A0A287TH39 (Uncharacterized protein) in Hordeum vulgare

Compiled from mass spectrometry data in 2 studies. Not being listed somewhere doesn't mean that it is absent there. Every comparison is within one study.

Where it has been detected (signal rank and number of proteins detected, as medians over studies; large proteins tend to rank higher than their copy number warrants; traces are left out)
• root | rank 700 of 1900 (1 study)
• shoot | rank 1200 of 1800 (1 study)
• root tip | rank 2200 of 3900 (1 study)

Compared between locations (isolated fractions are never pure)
• shoot vs root, untreated — Hordeum vulgare — 1.9× lower (n=3)